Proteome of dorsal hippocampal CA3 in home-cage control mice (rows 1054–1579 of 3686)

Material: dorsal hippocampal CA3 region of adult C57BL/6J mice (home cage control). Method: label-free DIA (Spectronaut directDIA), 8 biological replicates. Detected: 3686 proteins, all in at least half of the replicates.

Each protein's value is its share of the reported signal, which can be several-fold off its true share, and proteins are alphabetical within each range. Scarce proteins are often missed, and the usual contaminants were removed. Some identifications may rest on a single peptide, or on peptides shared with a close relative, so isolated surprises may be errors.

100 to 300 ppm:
- Abhd12, Lysophosphatidylserine lipase ABHD12
- Abhd16a, Phosphatidylserine lipase ABHD16A
- Ablim2, Actin-binding LIM protein 2
- Acadm, Medium-chain specific acyl-CoA dehydrogenase, mitochondrial
- Acat2, Acetyl-CoA acetyltransferase, cytosolic
- Acyp1, Acylphosphatase-1
- Adam22, Disintegrin and metalloproteinase domain-containing protein 22
- Adam23, Disintegrin and metalloproteinase domain-containing protein 23
- Adgrl1, Adhesion G protein-coupled receptor L1
- Adss2, Adenylosuccinate synthetase isozyme 2
- Agk, Acylglycerol kinase, mitochondrial
- Akr7a2, Aflatoxin B1 aldehyde reductase member 2
- Aldh7a1, Alpha-aminoadipic semialdehyde dehydrogenase
- Aldh9a1, 4-trimethylaminobutyraldehyde dehydrogenase
- Alg2, Alpha-1,3/1,6-mannosyltransferase ALG2
- Ank3, Ankyrin-3
- Anp32a, Acidic leucine-rich nuclear phosphoprotein 32 family member A
- Apmap, Adipocyte plasma membrane-associated protein
- Appl1, DCC-interacting protein 13-alpha
- Aqp4, Aquaporin-4
- Arfgap1, ADP-ribosylation factor GTPase-activating protein 1
- Arhgef2, Rho guanine nucleotide exchange factor 2
- Arl8b, ADP-ribosylation factor-like protein 8B
- Arsb, Arylsulfatase B
- Astn1, Astrotactin-1
- Atp5if1, ATPase inhibitor, mitochondrial
- C1qb, Complement C1q subcomponent subunit B
- Ca4, Carbonic anhydrase 4
- Cacybp, Calcyclin-binding protein
- Cadm1, Cell adhesion molecule 1
- Camkk1, Calcium/calmodulin-dependent protein kinase kinase 1
- Caskin1, Caskin-1
- Cd82, CD82 antigen
- Cdk5, Cyclin-dependent kinase 5
- Cend1, Cell cycle exit and neuronal differentiation protein 1
- Cep170, Centrosomal protein of 170 kDa
- Chmp4b, Charged multivesicular body protein 4b
- Chordc1, Cysteine and histidine-rich domain-containing protein 1
- Ckap5, Cytoskeleton-associated protein 5
- Cnn3, Calponin-3
- Cntn2, Contactin-2
- Cntnap2, Contactin-associated protein-like 2
- Copa, Coatomer subunit alpha
- Copb2, Coatomer subunit beta'
- Cops2, COP9 signalosome complex subunit 2
- Cops3, COP9 signalosome complex subunit 3
- Cops4, COP9 signalosome complex subunit 4
- Cops7a, COP9 signalosome complex subunit 7a
- Cpne7, Copine-7
- Csde1, Cold shock domain-containing protein E1
- Ctbp1, C-terminal-binding protein 1
- Ctnnd2, Catenin delta-2
- Ctsb, Cathepsin B
- Cttnbp2, Cortactin-binding protein 2
- Cul3, Cullin-3
- Cul5, Cullin-5
- Dclk2, Serine/threonine-protein kinase DCLK2
- Dctn4, Dynactin subunit 4
- Ddx39b, Spliceosome RNA helicase Ddx39b
- Dhrs1, Dehydrogenase/reductase SDR family member 1
- Dnaja1, DnaJ homolog subfamily A member 1
- Dnaja3, DnaJ homolog subfamily A member 3, mitochondrial
- Dtd1, D-aminoacyl-tRNA deacylase 1
- Efhd2, EF-hand domain-containing protein D2
- Ehd1, EH domain-containing protein 1
- Eif4a2, Eukaryotic initiation factor 4A-II
- Eif4e, Eukaryotic translation initiation factor 4E
- Elfn2, Protein phosphatase 1 regulatory subunit 29
- Enoph1, Enolase-phosphatase E1
- Ensa, Alpha-endosulfine
- Epb41l2, Band 4.1-like protein 2
- Ephx1, Epoxide hydrolase 1
- Ephx2, Bifunctional epoxide hydrolase 2
- Epn2, Epsin-2
- Exoc8, Exocyst complex component 8
- Fam177a1, Protein FAM177A1
- Farsb, Phenylalanine--tRNA ligase beta subunit
- Fech, Ferrochelatase, mitochondrial
- Fkbp3, Peptidyl-prolyl cis-trans isomerase FKBP3
- Fkbp4, Peptidyl-prolyl cis-trans isomerase FKBP4
- Flot2, Flotillin-2
- Gabra5, Gamma-aminobutyric acid receptor subunit alpha-5
- Gad1, Glutamate decarboxylase 1
- Gad2, Glutamate decarboxylase 2
- Gart, Trifunctional purine biosynthetic protein adenosine-3
- Gdap1l1, Ganglioside-induced differentiation-associated protein 1-like 1
- Glrx3, Glutaredoxin-3
- Glrx5, Glutaredoxin-related protein 5, mitochondrial
- Gltp, Glycolipid transfer protein
- Gnai3, Guanine nucleotide-binding protein G(i) subunit alpha-3
- Gnb5, Guanine nucleotide-binding protein subunit beta-5
- Gng13, Guanine nucleotide-binding protein G(I)/G(S)/G(O) subunit gamma-13
- Grk2, Beta-adrenergic receptor kinase 1
- Guk1, Guanylate kinase
- H1-5, Histone H1.5
- Hacd3, Very-long-chain (3R)-3-hydroxyacyl-CoA dehydratase 3
- Hepacam, Hepatic and glial cell adhesion molecule
- Hint2, Adenosine 5'-monophosphoramidase HINT2
- Hmgb1, High mobility group protein B1
- Hmgcs1, Hydroxymethylglutaryl-CoA synthase, cytoplasmic
- Hnrnph1, Heterogeneous nuclear ribonucleoprotein H
- Hpcal1, Hippocalcin-like protein 1
- Hsd17b8, (3R)-3-hydroxyacyl-CoA dehydrogenase
- Ilf2, Interleukin enhancer-binding factor 2
- Ilf3, Interleukin enhancer-binding factor 3
- Inpp1, Inositol polyphosphate 1-phosphatase
- Ipo7, Importin-7
- Isoc2a, Isochorismatase domain-containing protein 2A
- Kctd12, BTB/POZ domain-containing protein KCTD12
- Kiaa0513, Uncharacterized protein KIAA0513
- Kif5c, Kinesin heavy chain isoform 5C
- Kras, GTPase KRas
- Ksr1, Kinase suppressor of Ras 1
- L2hgdh, L-2-hydroxyglutarate dehydrogenase, mitochondrial
- Lancl2, LanC-like protein 2
- Lgalsl, Galectin-related protein
- Lin7c, Protein lin-7 homolog C
- Lmna, Prelamin-A/C
- Lrp1, Prolow-density lipoprotein receptor-related protein 1
- Lrpprc, Leucine-rich PPR motif-containing protein, mitochondrial
- Lrrc47, Leucine-rich repeat-containing protein 47
- Lynx1, Ly-6/neurotoxin-like protein 1
- Macroh2a1, Core histone macro-H2A.1
- Map1s, Microtubule-associated protein 1S
- Map2k4, Dual specificity mitogen-activated protein kinase kinase 4
- Map6d1, MAP6 domain-containing protein 1
- Map7d1, MAP7 domain-containing protein 1
- Mapre2, Microtubule-associated protein RP/EB family member 2
- Mff, Mitochondrial fission factor
- Mfn2, Mitofusin-2
- Mobp, Myelin-associated oligodendrocyte basic protein
- Mpp2, MAGUK p55 subfamily member 2
- Mtarc2, Mitochondrial amidoxime reducing component 2
- Mtmr2, Phosphatidylinositol-3,5-bisphosphate 3-phosphatase MTMR2
- Mtnd1, NADH-ubiquinone oxidoreductase chain 1
- Mtor, Serine/threonine-protein kinase mTOR
- Mtx1, Metaxin-1
- Naxd, ATP-dependent (S)-NAD(P)H-hydrate dehydratase
- Ncl, Nucleolin
- Ndufa11, NADH dehydrogenase [ubiquinone] 1 alpha subcomplex subunit 11
- Ndufb6, NADH dehydrogenase [ubiquinone] 1 beta subcomplex subunit 6
- Ndufs5, NADH dehydrogenase [ubiquinone] iron-sulfur protein 5
- Nlgn3, Neuroligin-3
- Nono, Non-POU domain-containing octamer-binding protein
- Npm1, Nucleophosmin
- Nudc, Nuclear migration protein nudC
- Oxsr1, Serine/threonine-protein kinase OSR1
- Pacsin2, Protein kinase C and casein kinase substrate in neurons protein 2
- Padi2, Protein-arginine deiminase type-2
- Paics, Bifunctional phosphoribosylaminoimidazole carboxylase/phosphoribosylaminoimidazole succinocarboxamide synthetase
- Paip1, Polyadenylate-binding protein-interacting protein 1
- Pcyox1, Prenylcysteine oxidase 1
- Pdcd6ip, Programmed cell death 6-interacting protein
- Pde2a, cGMP-dependent 3',5'-cyclic phosphodiesterase
- Pdk2, [Pyruvate dehydrogenase (acetyl-transferring)] kinase isozyme 2, mitochondrial
- Pex5l, PEX5-related protein
- Pgrmc2, Membrane-associated progesterone receptor component 2
- Pitpnm1, Membrane-associated phosphatidylinositol transfer protein 1
- Ppfia3, Liprin-alpha-3
- Ppp5c, Serine/threonine-protein phosphatase 5
- Prkar2b, cAMP-dependent protein kinase type II-beta regulatory subunit
- Prkca, Protein kinase C alpha type
- Prmt1, Protein arginine N-methyltransferase 1
- Prpf8, Pre-mRNA-processing-splicing factor 8
- Prpsap2, Phosphoribosyl pyrophosphate synthase-associated protein 2
- Psmb3, Proteasome subunit beta type-3
- Psmc5, 26S proteasome regulatory subunit 8
- Psmd1, 26S proteasome non-ATPase regulatory subunit 1
- Psmd11, 26S proteasome non-ATPase regulatory subunit 11
- Psmd13, 26S proteasome non-ATPase regulatory subunit 13
- Psmd14, 26S proteasome non-ATPase regulatory subunit 14
- Psmd4, 26S proteasome non-ATPase regulatory subunit 4
- Psph, Phosphoserine phosphatase
- Ptbp2, Polypyrimidine tract-binding protein 2
- Ptms, Parathymosin
- Ptprd, Receptor-type tyrosine-protein phosphatase delta
- Pygl, Glycogen phosphorylase, liver form
- Rab1b, Ras-related protein Rab-1B
- Rab35, Ras-related protein Rab-35
- Rab8b, Ras-related protein Rab-8B
- Rars1, Arginine--tRNA ligase, cytoplasmic
- Rasal1, RasGAP-activating-like protein 1
- Rgs7, Regulator of G-protein signaling 7
- Rheb, GTP-binding protein Rheb
- Rimbp2, RIMS-binding protein 2
- Rnf14, E3 ubiquitin-protein ligase RNF14
- Rpl15, Large ribosomal subunit protein eL15
- Rpl19, Large ribosomal subunit protein eL19
- Rpl26, Large ribosomal subunit protein uL24
- Rpl32, Large ribosomal subunit protein eL32
- Rpl38, Large ribosomal subunit protein eL38
- S100a13, Protein S100-A13
- Sacm1l, Phosphatidylinositol-3-phosphatase SAC1
- Scai, Protein SCAI
- Scp2, Sterol carrier protein 2
- Septin9, Septin-9
- Setd7, Histone-lysine N-methyltransferase SETD7
- Sh3bgrl3, SH3 domain-binding glutamic acid-rich-like protein 3
- Shisa7, Protein shisa-7
- Sik3, Serine/threonine-protein kinase SIK3
- Slc12a2, Solute carrier family 12 member 2
- Slc25a23, Mitochondrial adenyl nucleotide antiporter SLC25A23
- Slc30a3, Probable proton-coupled zinc antiporter SLC30A3
- Slc7a5, Large neutral amino acids transporter small subunit 1
- Smpd3, Sphingomyelin phosphodiesterase 3
- Snrpd2, Small nuclear ribonucleoprotein Sm D2
- Snx27, Sorting nexin-27
- Srsf2, Serine/arginine-rich splicing factor 2
- Stk39, STE20/SPS1-related proline-alanine-rich protein kinase
- Stx12, Syntaxin-12
- Tars1, Threonine--tRNA ligase 1, cytoplasmic
- Tbc1d24, TBC1 domain family member 24
- Tbcb, Tubulin-folding cofactor B
- Tecpr1, Tectonin beta-propeller repeat-containing protein 1
- Tf, Serotransferrin
- Them4, Acyl-coenzyme A thioesterase THEM4
- Timm50, Mitochondrial import inner membrane translocase subunit TIM50
- Tln2, Talin-2
- Tmem11, Transmembrane protein 11, mitochondrial
- Tmem30a, Cell cycle control protein 50A
- Tmem65, Transmembrane protein 65
- Tmx4, Thioredoxin-related transmembrane protein 4
- Trim2, Tripartite motif-containing protein 2
- Trim3, Tripartite motif-containing protein 3
- Tspan2, Tetraspanin-2
- Uso1, General vesicular transport factor p115
- Vars1, Valine--tRNA ligase
- Wbp2, WW domain-binding protein 2
- Wdr13, WD repeat-containing protein 13

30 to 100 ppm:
- Acaa1a, 3-ketoacyl-CoA thiolase A, peroxisomal
- Acad8, Isobutyryl-CoA dehydrogenase, mitochondrial
- Acad9, Complex I assembly factor ACAD9, mitochondrial
- Acadvl, Very long-chain specific acyl-CoA dehydrogenase, mitochondrial
- Acan, Aggrecan core protein
- Acap2, Arf-GAP with coiled-coil, ANK repeat and PH domain-containing protein 2
- Aco1, Cytoplasmic aconitate hydratase
- Acot11, Acyl-coenzyme A thioesterase 11
- Acot9, Acyl-coenzyme A thioesterase 9, mitochondrial
- Actn2, Alpha-actinin-2
- Actr10, Actin-related protein 10
- Actr1b, Beta-centractin
- Adcy9, Adenylate cyclase type 9
- Adprh, ADP-ribosylhydrolase ARH1
- Adss1, Adenylosuccinate synthetase isozyme 1
- Ak2, Adenylate kinase 2, mitochondrial
- Aldh1b1, Aldehyde dehydrogenase X, mitochondrial
- Aldh4a1, Delta-1-pyrroline-5-carboxylate dehydrogenase, mitochondrial
- Ap1m1, AP-1 complex subunit mu-1
- Ap3s1, AP-3 complex subunit sigma-1
- Aplp1, Amyloid beta precursor like protein 1
- App, Amyloid-beta precursor protein
- Arcn1, Coatomer subunit delta
- Arf4, ADP-ribosylation factor 4
- Arhgap44, Rho GTPase-activating protein 44
- Atad1, Outer mitochondrial transmembrane helix translocase
- Atad3a, ATPase family AAA domain-containing protein 3A
- Atp5pf, ATP synthase peripheral stalk subunit F6, mitochondrial
- Atp9a, Probable phospholipid-transporting ATPase IIA
- Atxn10, Ataxin-10
- Bag6, Large proline-rich protein BAG6
- Bcl2l13, Bcl-2-like protein 13
- Bles03, UPF0696 protein C11orf68 homolog
- Blvra, Biliverdin reductase A
- Braf, Serine/threonine-protein kinase B-raf
- Cacnb1, Voltage-dependent L-type calcium channel subunit beta-1
- Calb1, Calbindin
- Camk4, Calcium/calmodulin-dependent protein kinase type IV
- Carmil2, Capping protein, Arp2/3 and myosin-I linker protein 2
- Cask, Peripheral plasma membrane protein CASK
- Cbr3, Carbonyl reductase [NADPH] 3
- Ccdc177, Coiled-coil domain-containing protein 177
- Ccny, Cyclin-Y
- Ccsap, Centriole, cilia and spindle-associated protein
- Cd9, CD9 antigen
- Cds2, Phosphatidate cytidylyltransferase 2
- Cenpv, Centromere protein V
- Chchd6, MICOS complex subunit Mic25
- Cmpk2, UMP-CMP kinase 2, mitochondrial
- Coasy, Bifunctional coenzyme A synthase
- Comtd1, Catechol O-methyltransferase domain-containing protein 1
- Coro7, Coronin-7
- Cpt1c, Palmitoyl thioesterase CPT1C
- Crtc1, CREB-regulated transcription coactivator 1
- Cyb5r1, NADH-cytochrome b5 reductase 1
- Cyrib, CYFIP-related Rac1 interactor B
- Dcaf7, DDB1- and CUL4-associated factor 7
- Dcps, m7GpppX diphosphatase
- Dctn5, Dynactin subunit 5
- Ddx6, Probable ATP-dependent RNA helicase DDX6
- Dgkz, Diacylglycerol kinase zeta
- Dlgap1, Disks large-associated protein 1
- Dlgap3, Disks large-associated protein 3
- Dmxl1, DmX-like protein 1
- Drg2, Developmentally-regulated GTP-binding protein 2
- Dync1li2, Cytoplasmic dynein 1 light intermediate chain 2
- Echdc1, Ethylmalonyl-CoA decarboxylase
- Eci1, Enoyl-CoA delta isomerase 1, mitochondrial
- Efr3b, Protein EFR3 homolog B
- Ehd4, EH domain-containing protein 4
- Eif3a, Eukaryotic translation initiation factor 3 subunit A
- Eif3b, Eukaryotic translation initiation factor 3 subunit B
- Eif3e, Eukaryotic translation initiation factor 3 subunit E
- Eif3i, Eukaryotic translation initiation factor 3 subunit I
- Eif4a1, Eukaryotic initiation factor 4A-I
- Eif4g2, Eukaryotic translation initiation factor 4 gamma 2
- Eif5a, Eukaryotic translation initiation factor 5A-1
- Eipr1, EARP and GARP complex-interacting protein 1
- Eml2, Echinoderm microtubule-associated protein-like 2
- Enpp6, Glycerophosphocholine cholinephosphodiesterase ENPP6
- Etf1, Eukaryotic peptide chain release factor subunit 1
- Ewsr1, RNA-binding protein EWS
- Exoc7, Exocyst complex component 7
- Exog, Nuclease EXOG, mitochondrial
- Ezr, Ezrin
- Fah, Fumarylacetoacetase
- Fau, Ubiquitin-like FUBI-ribosomal protein eS30 fusion protein
- Fhl1, Four and a half LIM domains protein 1
- Fn3krp, Ketosamine-3-kinase
- G3bp1, Ras GTPase-activating protein-binding protein 1
- G3bp2, Ras GTPase-activating protein-binding protein 2
- Gabarapl2, Gamma-aminobutyric acid receptor-associated protein-like 2
- Gabbr2, Gamma-aminobutyric acid type B receptor subunit 2
- Gak, Cyclin-G-associated kinase
- Gas7, Growth arrest-specific protein 7
- Gatd1, Glutamine amidotransferase-like class 1 domain-containing protein 1
- Gclc, Glutamate--cysteine ligase catalytic subunit
- Ggct, Gamma-glutamylcyclotransferase
- Gja1, Gap junction alpha-1 protein
- Gmppb, Mannose-1-phosphate guanylyltransferase catalytic subunit beta
- Gmpr, GMP reductase 1
- Gmps, GMP synthase [glutamine-hydrolyzing]
- Gng12, Guanine nucleotide-binding protein G(I)/G(S)/G(O) subunit gamma-12
- Gng4, Guanine nucleotide-binding protein G(I)/G(S)/G(O) subunit gamma-4
- Gnl1, Guanine nucleotide-binding protein-like 1
- Gorasp2, Golgi reassembly-stacking protein 2
- Gprc5b, G-protein coupled receptor family C group 5 member B
- Gria3, Glutamate receptor 3
- Grm1, Metabotropic glutamate receptor 1
- Grm5, Metabotropic glutamate receptor 5
- Gsn, Gelsolin
- Gss, Glutathione synthetase
- Gucy1b1, Guanylate cyclase soluble subunit beta-1
- Gyg1, Glycogenin-1
- Hagh, Hydroxyacylglutathione hydrolase, mitochondrial
- Hap1, Huntingtin-associated protein 1
- Hebp1, Heme-binding protein 1
- Hibch, 3-hydroxyisobutyryl-CoA hydrolase, mitochondrial
- Hmox2, Heme oxygenase 2
- Hsd17b12, Very-long-chain 3-oxoacyl-CoA reductase
- Hsd17b4, Peroxisomal multifunctional enzyme type 2
- Iars1, Isoleucine--tRNA ligase, cytoplasmic
- Inpp4a, Inositol polyphosphate-4-phosphatase type I A
- Ipo5, Importin-5
- Iqgap2, Ras GTPase-activating-like protein IQGAP2
- Iqsec2, IQ motif and SEC7 domain-containing protein 2
- Isyna1, Inositol-3-phosphate synthase 1
- Kalrn, Kalirin
- Kars1, Lysine--tRNA ligase
- Kcna1, Potassium voltage-gated channel subfamily A member 1
- Kif21a, Kinesin-like protein KIF21A
- Klc1, Kinesin light chain 1
- Kpna3, Importin subunit alpha-4
- L1cam, Neural cell adhesion molecule L1
- Lars1, Leucine--tRNA ligase, cytoplasmic
- Llgl1, Lethal(2) giant larvae protein homolog 1
- Lmnb1, Lamin-B1
- Lrrc7, Leucine-rich repeat-containing protein 7
- Lypla1, Acyl-protein thioesterase 1
- Macf1, Microtubule-actin cross-linking factor 1, isoforms 1/2/3/4
- Macrod1, ADP-ribose glycohydrolase MACROD1
- Mars1, Methionine--tRNA ligase, cytoplasmic
- Mccc2, Methylcrotonoyl-CoA carboxylase beta chain, mitochondrial
- Micu3, Calcium uptake protein 3, mitochondrial
- Mink1, Misshapen-like kinase 1
- Mlec, Malectin
- Mlf2, Myeloid leukemia factor 2
- Mpi, Mannose-6-phosphate isomerase
- Mpp1, 55 kDa erythrocyte membrane protein
- Mpp3, MAGUK p55 subfamily member 3
- Msn, Moesin
- Mtdh, Protein LYRIC
- Mtnd4, NADH-ubiquinone oxidoreductase chain 4
- Mtpn, Myotrophin
- Myl6, Myosin light polypeptide 6
- Myo18a, Unconventional myosin-XVIIIa
- Myo1d, Unconventional myosin-Id
- Nagk, N-acetyl-D-glucosamine kinase
- Nap1l1, Nucleosome assembly protein 1-like 1
- Nap1l4, Nucleosome assembly protein 1-like 4
- Ncam2, Neural cell adhesion molecule 2
- Ndufa3, NADH dehydrogenase [ubiquinone] 1 alpha subcomplex subunit 3
- Nedd8, Ubiquitin-like protein NEDD8
- Nfs1, Cysteine desulfurase
- Nfu1, NFU1 iron-sulfur cluster scaffold homolog, mitochondrial
- Nif3l1, NIF3-like protein 1
- Nit1, Deaminated glutathione amidase
- Nmt1, Glycylpeptide N-tetradecanoyltransferase 1
- Nomo1, BOS complex subunit NOMO1
- Nrn1, Neuritin
- Nrxn1, Neurexin-1
- Nrxn3, Neurexin-3
- Ntrk2, BDNF/NT-3 growth factors receptor
- Ntrk3, NT-3 growth factor receptor
- Nudt21, Cleavage and polyadenylation specificity factor subunit 5
- Ociad2, OCIA domain-containing protein 2
- Otud6b, Deubiquitinase OTUD6B
- Pak2, Serine/threonine-protein kinase PAK 2
- Pcbp2, Poly(rC)-binding protein 2
- Pcyt2, Ethanolamine-phosphate cytidylyltransferase
- Pdcd10, Programmed cell death protein 10
- Pdcd5, Programmed cell death protein 5
- Pdia4, Protein disulfide-isomerase A4
- Pfas, Phosphoribosylformylglycinamidine synthase
- Pfdn2, Prefoldin subunit 2
- Pgbd5, PiggyBac transposable element-derived protein 5
- Pip4k2a, Phosphatidylinositol 5-phosphate 4-kinase type-2 alpha
- Pitpna, Phosphatidylinositol transfer protein alpha isoform
- Plcl2, Inactive phospholipase C-like protein 2
- Pls3, Plastin-3
- Pnpo, Pyridoxine-5'-phosphate oxidase
- Ppa2, Inorganic pyrophosphatase 2, mitochondrial
- Ppfia2, Liprin-alpha-2
- Ppt1, Palmitoyl-protein thioesterase 1
- Praf2, PRA1 family protein 2
- Preb, Guanine nucleotide-exchange factor SEC12
- Prrt2, Proline-rich transmembrane protein 2
- Prrt3, Proline-rich transmembrane protein 3
- Psmd3, 26S proteasome non-ATPase regulatory subunit 3
- Psmd5, 26S proteasome non-ATPase regulatory subunit 5
- Psmd6, 26S proteasome non-ATPase regulatory subunit 6
- Psmd8, 26S proteasome non-ATPase regulatory subunit 8
- Psmd9, 26S proteasome non-ATPase regulatory subunit 9
- Pspc1, Paraspeckle component 1
- Ptgds, Prostaglandin-H2 D-isomerase
- Pts, 6-pyruvoyl tetrahydrobiopterin synthase
- Pygm, Glycogen phosphorylase, muscle form
- Rab21, Ras-related protein Rab-21
- Rab5b, Ras-related protein Rab-5B
- Rab5c, Ras-related protein Rab-5C
- Rad23b, UV excision repair protein RAD23 homolog B
- Rangap1, Ran GTPase-activating protein 1
- Rap1b, Ras-related protein Rap-1b
- Rap2a, Ras-related protein Rap-2a
- Rdx, Radixin
- Rpl28, Large ribosomal subunit protein eL28
- Rpl35a, Large ribosomal subunit protein eL33
- Rpl9, Large ribosomal subunit protein uL6
- Rpn2, Dolichyl-diphosphooligosaccharide--protein glycosyltransferase subunit 2
- Rps15, Small ribosomal subunit protein uS19
- Rps21, Small ribosomal subunit protein eS21
- Rps23, Small ribosomal subunit protein uS12
- Rps29, Small ribosomal subunit protein uS14
- Rps7, Small ribosomal subunit protein eS7
- RTRAF, RNA transcription, translation and transport factor protein
- Ruvbl1, RuvB-like 1
- Ruvbl2, RuvB-like 2
- S100b, Protein S100-B
- Scn2b, Sodium channel regulatory subunit beta-2
- Scn9a, Sodium channel protein type 9 subunit alpha
- Sdhc, Succinate dehydrogenase cytochrome b560 subunit, mitochondrial
- Sec14l2, SEC14-like protein 2
- Sec31a, Protein transport protein Sec31A
- Septin4, Septin-4
- Serpinb1a, Leukocyte elastase inhibitor A
- Serpinb6, Serpin B6
- Sez6l2, Seizure 6-like protein 2
- Sf3b1, Splicing factor 3B subunit 1
- Sh3bgrl, Adapter Sh3bgrl
- Sh3bgrl2, SH3 domain-binding glutamic acid-rich-like protein 2
- Sh3gl1, Endophilin-A2
- Sh3gl2, Endophilin-A1
- Shank2, SH3 and multiple ankyrin repeat domains protein 2
- Shisa6, Protein shisa-6
- Slc1a4, Neutral amino acid transporter A
- Slc27a4, Long-chain fatty acid transport protein 4
- Slc6a7, Sodium-dependent proline transporter
- Slc7a14, Solute carrier family 7 member 14
- Smap2, Stromal membrane-associated protein 2
- Snrnp70, U1 small nuclear ribonucleoprotein 70 kDa
- Snrpf, Small nuclear ribonucleoprotein F
- Snu13, NHP2-like protein 1
- Snx1, Sorting nexin-1
- Snx2, Sorting nexin-2
- Sorbs2, Sorbin and SH3 domain-containing protein 2
- Sord, Sorbitol dehydrogenase
- Sptb, Spectrin beta chain, erythrocytic
- Srgap3, SLIT-ROBO Rho GTPase-activating protein 3
- Ssr1, Translocon-associated protein subunit alpha
- Strap, Serine-threonine kinase receptor-associated protein
- Strn4, Striatin-4
- Sub1, Activated RNA polymerase II transcriptional coactivator p15
- Sult4a1, Sulfotransferase 4A1
- Surf4, Surfeit locus protein 4
- Svip, Small VCP/p97-interacting protein
- Syt7, Synaptotagmin-7
- Tbc1d10b, TBC1 domain family member 10B
- Timm29, Mitochondrial import inner membrane translocase subunit Tim29
- Tmed9, Transmembrane emp24 domain-containing protein 9
- Tmem9b, Transmembrane protein 9B
- Tmsb4x, Thymosin beta-4
- Tnks1bp1, 182 kDa tankyrase-1-binding protein
- Tomm40, Mitochondrial import receptor subunit TOM40 homolog
- Tpp1, Tripeptidyl-peptidase 1
- Tprg1l, Tumor protein p63-regulated gene 1-like protein
- Trappc4, Trafficking protein particle complex subunit 4
- Trappc5, Trafficking protein particle complex subunit 5
- Trim28, Transcription intermediary factor 1-beta
- Tubal3, Tubulin alpha chain-like 3
- Twf2, Twinfilin-2
- Txnrd1, Thioredoxin reductase 1, cytoplasmic
- Ube2i, SUMO-conjugating enzyme UBC9
- Ube2l3, Ubiquitin-conjugating enzyme E2 L3
- Ube2o, (E3-independent) E2 ubiquitin-conjugating enzyme UBE2O
- Ubqln2, Ubiquilin-2
- Ubxn6, UBX domain-containing protein 6
- Usp14, Ubiquitin carboxyl-terminal hydrolase 14
- Vbp1, Prefoldin subunit 3
- Vcl, Vinculin
- Vcpip1, Deubiquitinating protein VCPIP1
- Vps26a, Vacuolar protein sorting-associated protein 26A
- Vps45, Vacuolar protein sorting-associated protein 45
- Vps4a, Vacuolar protein sorting-associated protein 4A
- Vps51, Vacuolar protein sorting-associated protein 51 homolog
- Vwa5a, von Willebrand factor A domain-containing protein 5A
- Wasf3, Actin-binding protein WASF3
- Xpo1, Exportin-1